## Proteins of hemolymph and fat body from fifth-instar small brown planthopper (Laodelphax striatellus) nymphs (1 to 207 of 3324)

Hemolymph together with fat body was drawn from fifth-instar nymphs of the small brown planthopper, the insect vector of rice stripe virus, two days after their last molt. The virus circulates in the vector from the midgut through the hemolymph to the salivary glands, and this material carries the highest viral load. The insect fat body stores and mobilizes lipid and sugar reserves and secretes hemolymph proteins. Virus-free and virus-infected insects are combined here.

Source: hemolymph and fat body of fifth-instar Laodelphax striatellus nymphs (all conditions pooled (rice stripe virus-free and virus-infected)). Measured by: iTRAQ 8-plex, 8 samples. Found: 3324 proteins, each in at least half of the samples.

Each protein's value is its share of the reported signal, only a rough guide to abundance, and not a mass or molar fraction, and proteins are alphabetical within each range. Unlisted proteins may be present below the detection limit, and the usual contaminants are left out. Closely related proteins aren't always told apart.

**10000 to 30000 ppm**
* Cluster-7591.11567 (BAG75121.1 lipophorin precursor) from Nilaparvata lugens
* Cluster-7591.11711 (XP_022187099.1 fatty acid synthase) from Nilaparvata lugens
* Cluster-7591.11937 (XP_018903563.1 PREDICTED: acetyl-CoA carboxylase isoform X4) from Bemisia tabaci

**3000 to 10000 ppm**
* Cluster-4848.0 (EFA82459.1 5-methyltetrahydropteroyltriglutamate-homocysteine-S-methyltransferase) from Heterostelium album
* Cluster-7591.11273 (XP_022194832.1 probable citrate synthase 2, mitochondrial isoform X2) from Nilaparvata lugens
* Cluster-7591.11287 (CRK89610.1 CLUMA_CG003286, isoform A) from Clunio marinus
* Cluster-7591.11346 (CRK91060.1 CLUMA_CG004748, isoform A) from Clunio marinus
* Cluster-7591.11371 (XP_023723207.1 translation elongation factor 2) from Cryptotermes secundus
* Cluster-7591.11382 (XP_022194053.1 putative uncharacterized protein DDB_G0286901 isoform X1) from Nilaparvata lugens
* Cluster-7591.11413 (XP_022189782.1 ATP-citrate synthase-like isoform X1) from Nilaparvata lugens
* Cluster-7591.11464 (XP_022190265.1 pyruvate kinase-like isoform X3) from Nilaparvata lugens
* Cluster-7591.11548 (XP_012228948.1 PREDICTED: glyceraldehyde-3-phosphate dehydrogenase 1) from Linepithema humile
* Cluster-7591.11596 (XP_022206886.1 ADP,ATP carrier protein 1-like) from Nilaparvata lugens
* Cluster-7591.11691 (AMD09926.1 heat shock protein cognate 70) from Laodelphax striatellus
* Cluster-7591.11879 (AFU86438.1 cytochrome P450 CYP6ER2, partial) from Laodelphax striatellus
* Cluster-7591.11897 (XP_024215242.1 tubulin beta-1 chain isoform X2) from Halyomorpha halys
* Cluster-7591.11988 (AIL26069.1 mitochondrial ATP synthase subunit alpha) from Laodelphax striatellus
* Cluster-7591.12073 (XP_022194413.1 phosphoglycerate kinase-like) from Nilaparvata lugens
* Cluster-7591.12396 (XP_022194881.1 fatty acid synthase) from Nilaparvata lugens
* Cluster-7591.12404 (CEF62896.1 Heat shock protein 83) from Strongyloides ratti
* Cluster-7591.12900 (XP_022199726.1 probable ATP-dependent RNA helicase DDX60) from Nilaparvata lugens
* Cluster-7591.14352 (KDR22435.1 Clathrin heavy chain) from Zootermopsis nevadensis
* Cluster-7591.15055 (XP_023708714.1 spectrin alpha chain isoform X4) from Cryptotermes secundus
* Cluster-7591.2273 (XP_001641093.1 predicted protein) from Nematostella vectensis
* Cluster-7591.22900 (KJE92655.1 heat shock protein 90a) from Capsaspora owczarzaki
* Cluster-7591.5246 (AQP31330.1 heat shock protein cognate 70-1) from Laodelphax striatellus

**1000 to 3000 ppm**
* Cluster-10258.0 (XP_019614977.1 PREDICTED: probable ATP-dependent RNA helicase DDX17) from Branchiostoma belcheri
* Cluster-10468.0 (BAS02008.1 chaperone HSP90 ..nucleomorph..) from Amorphochlora amoebiformis
* Cluster-10628.0 (XP_018325578.1 PREDICTED: peroxiredoxin 1-like) from Agrilus planipennis
* Cluster-10706.1 (AQT27098.1 putative dihydrolipoyl dehydrogenase) from Nilaparvata lugens
* Cluster-11622.0 (XP_017008549.1 PREDICTED: histone H4-like, partial) from Drosophila takahashii
* Cluster-12216.0 (ELT92200.1 hypothetical protein CAPTEDRAFT_221226) from Capitella teleta
* Cluster-1232.0 (ESO03565.1 hypothetical protein HELRODRAFT_79884) from Helobdella robusta
* Cluster-12738.0 (AOR07123.1 glyceraldehyde-3-phosphate dehydrogenase) from Mesenchytraeus antaeus
* Cluster-1485.0 (XP_020624905.1 transitional endoplasmic reticulum ATPase) from Orbicella faveolata
* Cluster-2367.0 (KCV70239.1 hypothetical protein H696_02569) from Fonticula alba
* Cluster-2533.0 (AQT27106.1 putative 3-dehydroquinate synthase, partial) from Nilaparvata lugens
* Cluster-2607.0 (XP_009492628.1 ATP synthase subunit alpha, mitochondrial, variant) from Fonticula alba
* Cluster-2973.0 (KCV68506.1 ADP,ATP carrier protein) from Fonticula alba
* Cluster-4056.0 from Drosophila sechellia
* Cluster-4371.0 (AQT27085.1 putative homocitrate synthase) from Nilaparvata lugens
* Cluster-4737.0 (XP_019876483.1 PREDICTED: argininosuccinate synthase) from Aethina tumida
* Cluster-5089.0 (XP_017476652.1 PREDICTED: aldehyde dehydrogenase-like) from Rhagoletis zephyria
* Cluster-5289.0 (XP_022184641.1 40S ribosomal protein S3-like) from Nilaparvata lugens
* Cluster-5963.0 (PRP75719.1 putative multifunctional chaperone) from Planoprotostelium fungivorum
* Cluster-6242.0 (ESP00403.1 hypothetical protein LOTGIDRAFT_200867) from Lottia gigantea
* Cluster-6376.0 (XP_004346165.1 neuron-specific enolase) from Capsaspora owczarzaki
* Cluster-6403.0 (XP_004337289.1 eukaryotic translation elongation factor 2, putative) from Acanthamoeba castellanii
* Cluster-6462.0 (XP_002634687.1 C. briggsae CBR-MEL-32 protein) from Caenorhabditis briggsae
* Cluster-6758.0 (XP_022204742.1 tryptophan synthase-like, partial) from Nilaparvata lugens
* Cluster-7015.0 (AQP31364.1 heat shock protein 70-4) from Nilaparvata lugens
* Cluster-7101.0 (XP_023297199.1 sulfhydrylase FUB7-like) from Lucilia cuprina
* Cluster-7591.10220 (CRK87450.1 CLUMA_CG001251, isoform A) from Clunio marinus
* Cluster-7591.10361 (XP_022190931.1 MICOS complex subunit Mic60-like isoform X1) from Nilaparvata lugens
* Cluster-7591.10383 (AAT01079.1 putative delta-9 desaturase 1) from Homalodisca vitripennis
* Cluster-7591.10470 (AFJ75808.1 glutathione s-transferase M2) from Nilaparvata lugens
* Cluster-7591.10516 (XP_022192745.1 60S ribosomal protein L30) from Nilaparvata lugens
* Cluster-7591.10555 (XP_022207529.1 putative ATP synthase subunit f, mitochondrial) from Nilaparvata lugens
* Cluster-7591.10617 (XP_022206825.1 cytochrome b-c1 complex subunit 2, mitochondrial) from Nilaparvata lugens
* Cluster-7591.10660 (ESN94006.1 hypothetical protein HELRODRAFT_193870) from Helobdella robusta
* Cluster-7591.10734 (XP_022202834.1 uncharacterized protein LOC111059478) from Nilaparvata lugens
* Cluster-7591.10775 (XP_022193706.1 40S ribosomal protein S15Aa) from Nilaparvata lugens
* Cluster-7591.10847 (XP_018898120.1 PREDICTED: ATP-dependent 6-phosphofructokinase isoform X5) from Bemisia tabaci
* Cluster-7591.10945 (XP_022205889.1 60S ribosomal protein L32) from Nilaparvata lugens
* Cluster-7591.11034 (XP_018898110.1 PREDICTED: glucose-6-phosphate 1-dehydrogenase isoform X1) from Bemisia tabaci
* Cluster-7591.11067 (XP_022194211.1 40S ribosomal protein S18) from Nilaparvata lugens
* Cluster-7591.11092 (XP_022191702.1 long-chain fatty acid transport protein 4-like) from Nilaparvata lugens
* Cluster-7591.11137 (XP_022192849.1 60S ribosomal protein L13a) from Nilaparvata lugens
* Cluster-7591.11155 (XP_012251451.1 heat shock 70 kDa protein cognate 3) from Athalia rosae
* Cluster-7591.11159 (XP_022189394.1 60S ribosomal protein L10a-2) from Nilaparvata lugens
* Cluster-7591.11244 (XP_022185831.1 60S ribosomal protein L15) from Nilaparvata lugens
* Cluster-7591.11253 (XP_022188103.1 60S ribosomal protein L7-like) from Nilaparvata lugens
* Cluster-7591.11269 (XP_022199884.1 V-type proton ATPase subunit B) from Nilaparvata lugens
* Cluster-7591.11277 (XP_022202823.1 voltage-dependent anion-selective channel-like) from Nilaparvata lugens
* Cluster-7591.11278 (APA33970.1 seminal fluid protein) from Nilaparvata lugens
* Cluster-7591.11282 (XP_006622958.1 PREDICTED: 60S ribosomal protein L18a-like) from Apis dorsata
* Cluster-7591.11311 (XP_022201787.1 mucin-5AC-like) from Nilaparvata lugens
* Cluster-7591.11314 (XP_022198325.1 vigilin) from Nilaparvata lugens
* Cluster-7591.11332 (XP_022194338.1 40S ribosomal protein S16-like) from Nilaparvata lugens
* Cluster-7591.11342 (XP_022190855.1 40S ribosomal protein S13) from Nilaparvata lugens
* Cluster-7591.11344 (XP_022185635.1 ATP synthase subunit beta, mitochondrial) from Nilaparvata lugens
* Cluster-7591.11352 (XP_022190785.1 60S ribosomal protein L4) from Nilaparvata lugens
* Cluster-7591.11353 (XP_022195289.1 glycerol-3-phosphate acyltransferase 1, mitochondrial) from Nilaparvata lugens
* Cluster-7591.11385 (XP_002433004.1 tricarboxylate transport protein, putative) from Pediculus humanus
* Cluster-7591.11392 (XP_022193345.1 ATP synthase subunit b, mitochondrial) from Nilaparvata lugens
* Cluster-7591.11414 (XP_022194638.1 40S ribosomal protein S9) from Nilaparvata lugens
* Cluster-7591.11427 (XP_015432126.1 PREDICTED: 40S ribosomal protein S3a) from Dufourea novaeangliae
* Cluster-7591.11443 (XP_022207787.1 60S ribosomal protein L27-like) from Nilaparvata lugens
* Cluster-7591.11457 (KDR06500.1 Elongation factor 1-beta) from Zootermopsis nevadensis
* Cluster-7591.11476 (XP_011871542.1 PREDICTED: digestive cysteine proteinase 1) from Vollenhovia emeryi
* Cluster-7591.11484 (XP_022198367.1 delta-1-pyrroline-5-carboxylate synthase-like isoform X1) from Nilaparvata lugens
* Cluster-7591.11502 (ADQ73874.1 60S ribosomal protein L5) from Laodelphax striatellus
* Cluster-7591.11536 (XP_022185942.1 40S ribosomal protein S2) from Nilaparvata lugens
* Cluster-7591.11551 (XP_022194790.1 peptidyl-prolyl cis-trans isomerase-like) from Nilaparvata lugens
* Cluster-7591.11575 (XP_022196028.1 polyadenylate-binding protein 4-like) from Nilaparvata lugens
* Cluster-7591.11606 (ABD98758.1 putative ribosomal protein S4e) from Graphocephala atropunctata
* Cluster-7591.11629 (PSN38939.1 60S ribosomal protein L23) from Blattella germanica
* Cluster-7591.11632 (XP_022200651.1 40S ribosomal protein S6) from Nilaparvata lugens
* Cluster-7591.11657 (XP_022202517.1 dolichyl-diphosphooligosaccharide--protein glycosyltransferase subunit 2) from Nilaparvata lugens
* Cluster-7591.11663 (BAN20547.1 V-type proton ATPase catalytic subunit A) from Riptortus pedestris
* Cluster-7591.11682 (XP_022204799.1 elongation factor 1-alpha) from Nilaparvata lugens
* Cluster-7591.11696 (XP_015519721.1 PREDICTED: alanine--tRNA ligase, cytoplasmic) from Neodiprion lecontei
* Cluster-7591.11699 (XP_018905643.1 PREDICTED: trifunctional enzyme subunit alpha, mitochondrial) from Bemisia tabaci
* Cluster-7591.11704 (ADQ73876.1 60S ribosomal protein L7a) from Laodelphax striatellus
* Cluster-7591.11705 (XP_002425297.1 60S ribosomal protein L10, putative) from Pediculus humanus
* Cluster-7591.11712 (AJN91131.1 elongation factor 1-gamma) from Nilaparvata lugens
* Cluster-7591.11735 (XP_022200407.1 transketolase-like protein 2 isoform X1) from Nilaparvata lugens
* Cluster-7591.11736 (XP_022195088.1 NADH dehydrogenase [ubiquinone] iron-sulfur protein 3, mitochondrial-like) from Nilaparvata lugens
* Cluster-7591.11749 (XP_022195021.1 60S ribosomal protein L14 isoform X1) from Nilaparvata lugens
* Cluster-7591.11759 (XP_022188261.1 ATP synthase subunit gamma, mitochondrial) from Nilaparvata lugens
* Cluster-7591.11887 (XP_023022075.1 ATP-dependent RNA helicase DBP2-like) from Leptinotarsa decemlineata
* Cluster-7591.12043 (XP_022184933.1 transitional endoplasmic reticulum ATPase TER94 isoform X1) from Nilaparvata lugens
* Cluster-7591.12085 (XP_018914992.1 PREDICTED: NADP-dependent malic enzyme-like isoform X2) from Bemisia tabaci
* Cluster-7591.12095 (XP_022203249.1 malate dehydrogenase, cytoplasmic) from Nilaparvata lugens
* Cluster-7591.12187 (XP_014280253.1 60S ribosomal protein L6) from Halyomorpha halys
* Cluster-7591.12216 (XP_022194704.1 glutamate synthase 1) from Nilaparvata lugens
* Cluster-7591.12225 (XP_022189143.1 multifunctional protein ADE2) from Nilaparvata lugens
* Cluster-7591.12279 (XP_022189556.1 ATP synthase subunit O, mitochondrial-like) from Nilaparvata lugens
* Cluster-7591.12281 (AJO25043.1 chitinase) from Nilaparvata lugens
* Cluster-7591.12289 (XP_022193263.1 60S acidic ribosomal protein P0 isoform X2) from Nilaparvata lugens
* Cluster-7591.12297 (XP_022189323.1 phenoloxidase 2) from Nilaparvata lugens
* Cluster-7591.12401 (PSN40030.1 T-complex protein 1 subunit epsilon) from Blattella germanica
* Cluster-7591.12406 (XP_014255280.1 calcium-binding mitochondrial carrier protein Aralar1 isoform X1) from Cimex lectularius
* Cluster-7591.12535 (XP_022184928.1 transmembrane protein 214-A) from Nilaparvata lugens
* Cluster-7591.12554 (XP_022201666.1 ATP synthase subunit d, mitochondrial isoform X2) from Nilaparvata lugens
* Cluster-7591.12561 (XP_022206772.1 mitochondrial-processing peptidase subunit beta) from Nilaparvata lugens
* Cluster-7591.12782 (XP_022203241.1 eukaryotic translation initiation factor 3 subunit B) from Nilaparvata lugens
* Cluster-7591.12832 (XP_022200508.1 very long-chain specific acyl-CoA dehydrogenase, mitochondrial isoform X2) from Nilaparvata lugens
* Cluster-7591.12938 (PNF37981.1 Spectrin beta chain) from Cryptotermes secundus
* Cluster-7591.12979 (XP_022204340.1 eukaryotic translation initiation factor 3 subunit A isoform X1) from Nilaparvata lugens
* Cluster-7591.13041 (XP_022208015.1 eIF-2-alpha kinase activator GCN1) from Nilaparvata lugens
* Cluster-7591.13051 (XP_022185382.1 NADH-ubiquinone oxidoreductase 75 kDa subunit, mitochondrial) from Nilaparvata lugens
* Cluster-7591.13096 (XP_022189918.1 piwi-like protein Siwi) from Nilaparvata lugens
* Cluster-7591.13185 (XP_018901104.1 PREDICTED: asparagine synthetase [glutamine-hydrolyzing]) from Bemisia tabaci
* Cluster-7591.13315 (XP_014252380.1 probable medium-chain specific acyl-CoA dehydrogenase, mitochondrial isoform X2) from Cimex lectularius
* Cluster-7591.13318 (XP_022190596.1 glycogen phosphorylase) from Nilaparvata lugens
* Cluster-7591.13431 (XP_008474931.1 PREDICTED: trifunctional enzyme subunit beta, mitochondrial) from Diaphorina citri
* Cluster-7591.13468 (XP_014250369.1 sodium..potassium-transporting ATPase subunit alpha isoform X2) from Cimex lectularius
* Cluster-7591.13501 (XP_022198075.1 saccharopine dehydrogenase-like oxidoreductase) from Nilaparvata lugens
* Cluster-7591.13762 (XP_014257004.1 phosphate carrier protein, mitochondrial) from Cimex lectularius
* Cluster-7591.13888 (XP_014239191.1 26S proteasome regulatory subunit 7) from Cimex lectularius
* Cluster-7591.14349 (XP_022189825.1 basement membrane-specific heparan sulfate proteoglycan core protein) from Nilaparvata lugens
* Cluster-7591.14568 (AGI96985.1 ADP..ATP translocase) from Nilaparvata lugens
* Cluster-7591.14616 (XP_022202726.1 pyrroline-5-carboxylate reductase 1, mitochondrial-like) from Nilaparvata lugens
* Cluster-7591.14658 (XP_022198756.1 hydroxyacid-oxoacid transhydrogenase, mitochondrial) from Nilaparvata lugens
* Cluster-7591.14910 (XP_022202906.1 aldehyde dehydrogenase, dimeric NADP-preferring isoform X1) from Nilaparvata lugens
* Cluster-7591.15322 (XP_023715084.1 probable 26S proteasome non-ATPase regulatory subunit 3 isoform X1) from Cryptotermes secundus
* Cluster-7591.15633 (ACV20871.1 trehalose 6-phosphate synthase) from Nilaparvata lugens
* Cluster-7591.15706 (KYN31605.1 Putative glycogen [starch] synthase) from Trachymyrmex septentrionalis
* Cluster-7591.15749 (XP_022189771.1 protein purity of essence) from Nilaparvata lugens
* Cluster-7591.15873 (XP_021934846.1 clustered mitochondria protein homolog) from Zootermopsis nevadensis
* Cluster-7591.16091 (XP_023705556.1 prolow-density lipoprotein receptor-related protein 1) from Cryptotermes secundus
* Cluster-7591.16106 (AGG09867.1 mitochondrial ketol-acid reductoisomerase precursor, partial) from Nilaparvata lugens
* Cluster-7591.16110 (XP_022193448.1 ribosome-binding protein 1) from Nilaparvata lugens
* Cluster-7591.16335 (XP_022188166.1 NADH dehydrogenase [ubiquinone] 1 beta subcomplex subunit 10) from Nilaparvata lugens
* Cluster-7591.17075 (XP_021916207.1 dynein heavy chain, cytoplasmic isoform X8) from Zootermopsis nevadensis
* Cluster-7591.18125 (OXA58029.1 ATP synthase subunit beta, mitochondrial) from Folsomia candida
* Cluster-7591.18354 (XP_018903887.1 PREDICTED: short-chain specific acyl-CoA dehydrogenase, mitochondrial-like isoform X1) from Bemisia tabaci
* Cluster-7591.18581 (AQP31330.1 heat shock protein cognate 70-1) from Laodelphax striatellus
* Cluster-7591.19115 (XP_022184903.1 glycine dehydrogenase ..decarboxylating.., mitochondrial) from Nilaparvata lugens
* Cluster-7591.19246 (XP_022184556.1 lamin Dm0) from Nilaparvata lugens
* Cluster-7591.22075 (EFA04396.1 ATPase family AAA domain-containing protein 3-like Protein) from Tribolium castaneum
* Cluster-7591.22908 (XP_014153585.1 transketolase) from Sphaeroforma arctica
* Cluster-7591.23860 (AQT27101.1 putative N-acetyl-gamma-glutamyl-phosphate reductase, partial) from Nilaparvata lugens
* Cluster-7591.2538 (CEM35086.1 unnamed protein product) from Vitrella brassicaformis
* Cluster-7591.4110 (OXA60273.1 Glucan 1,3-beta-glucosidase) from Folsomia candida
* Cluster-7591.5526 (XP_022177956.1 acetyl-coenzyme A synthetase) from Myzus persicae
* Cluster-7591.5841 (XP_015608677.1 PREDICTED: aspartate aminotransferase, mitochondrial) from Cephus cinctus
* Cluster-7591.5893 (XP_021925427.1 phosphoribosylformylglycinamidine synthase) from Zootermopsis nevadensis
* Cluster-7591.6175 (XP_022185613.1 coatomer subunit alpha) from Nilaparvata lugens
* Cluster-7591.6967 (XP_014275027.1 AP-2 complex subunit alpha) from Halyomorpha halys
* Cluster-7591.7828 (XP_022199462.1 LOW QUALITY PROTEIN: glycogen debranching enzyme) from Nilaparvata lugens
* Cluster-7591.9188 (PNF28697.1 Elongation factor Tu, mitochondrial) from Cryptotermes secundus
* Cluster-7591.9301 (AHB33468.1 T-complex protein subunit alpha) from Locusta migratoria
* Cluster-7591.9662 (XP_008470026.1 PREDICTED: ATP synthase-coupling factor 6, mitochondrial-like) from Diaphorina citri
* Cluster-7591.9676 (XP_014156718.1 peptidyl-prolyl cis-trans isomerase D) from Sphaeroforma arctica
* Cluster-7591.9691 (XP_022189288.1 hemocytin) from Nilaparvata lugens
* Cluster-7591.9807 (AQP31332.1 heat shock protein cognate 70-3) from Laodelphax striatellus
* Cluster-7755.0 (XP_018014215.1 PREDICTED: stress-induced-phosphoprotein 1-like) from Hyalella azteca
* Cluster-823.0 (AGG09874.1 saccharopine reductase) from Nilaparvata lugens
* Cluster-8394.0 (XP_003727928.1 PREDICTED: 6-phosphogluconate dehydrogenase, decarboxylating isoform X2) from Strongylocentrotus purpuratus
* Cluster-8607.0 (XP_020611348.1 uncharacterized protein LOC110049851) from Orbicella faveolata
* Cluster-9435.0 (XP_013415458.1 transaldolase-like) from Lingula anatina
* Cluster-9569.0 (AQT27196.1 putative adenosylhomocysteinase) from Nilaparvata lugens
* S10 (sp_P19898_VP10_RBSDV Protein S10) from Rice black streaked dwarf virus

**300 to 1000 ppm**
* Cluster-1784.0 (XP_022204820.1 uncharacterized protein LOC111061437, partial) from Nilaparvata lugens
* Cluster-4622.0 (XP_001745299.1 hypothetical protein) from Monosiga brevicollis
* Cluster-6748.0 (AQT27195.1 putative 2-isopropylmalate synthase) from Nilaparvata lugens
* Cluster-7591.11121 (XP_022186694.1 cytochrome c oxidase subunit NDUFA4) from Nilaparvata lugens
* Cluster-7591.11439 (XP_022194841.1 chitinase-like protein EN03) from Nilaparvata lugens
* Cluster-7591.11595 (AEJ38208.1 60S ribosomal protein L9) from Laodelphax striatellus
* Cluster-7591.11695 (ADR73023.1 carboxylesterase) from Laodelphax striatellus
* Cluster-7591.11753 (APA34030.1 seminal fluid protein) from Nilaparvata lugens
* Cluster-7591.11760 (XP_018910715.1 PREDICTED: 6-phosphogluconate dehydrogenase, decarboxylating) from Bemisia tabaci
* Cluster-7591.12340 (XP_022199951.1 D-3-phosphoglycerate dehydrogenase-like) from Nilaparvata lugens
* Cluster-7591.12487 (XP_021931124.1 threonine--tRNA ligase, cytoplasmic isoform X1) from Zootermopsis nevadensis
* Cluster-7591.12509 (AFU86425.1 cytochrome P450 CYP4C62) from Laodelphax striatellus
* Cluster-7591.12898 (XP_022201941.1 40S ribosomal protein S17) from Nilaparvata lugens
* Cluster-7591.13105 (XP_021939931.1 serine..threonine-protein phosphatase 2A 65 kDa regulatory subunit A alpha isoform isoform X2) from Zootermopsis nevadensis
* Cluster-7591.13548 (XP_014286348.1 probable aconitate hydratase, mitochondrial) from Halyomorpha halys
* Cluster-7591.14156 (XP_022194730.1 bifunctional glutamate..proline--tRNA ligase-like) from Nilaparvata lugens
* Cluster-7591.14584 (XP_018900989.1 PREDICTED: sortilin-related receptor-like isoform X1) from Bemisia tabaci
* Cluster-7591.15238 (XP_022201897.1 LOW QUALITY PROTEIN: AFG3-like protein 2) from Nilaparvata lugens
* Cluster-7591.16606 (XP_022205510.1 nodal modulator 3-like) from Nilaparvata lugens
* Cluster-7591.21758 (XP_022186067.1 dolichyl-diphosphooligosaccharide--protein glycosyltransferase subunit 1-like) from Nilaparvata lugens
* Cluster-7591.7021 (XP_022187772.1 translocon-associated protein subunit delta) from Nilaparvata lugens
* Cluster-7591.8582 (XP_017856125.1 PREDICTED: serine-rich adhesin for platelets) from Drosophila arizonae

Lipid synthesis enzymes lead the list: fatty acid synthase, acetyl-CoA carboxylase and ATP-citrate synthase, together with the hemolymph lipid carrier lipophorin. Enzymes of glycogen and trehalose metabolism also rank high, as expected for fat body. Planthopper fat body harbours yeast-like endosymbionts, which may explain fungal-type enzymes such as 5-methyltetrahydropteroyltriglutamate-homocysteine methyltransferase; protein names come from homology to other species. Values are each protein's share of the total signal in the sample, not absolute amounts.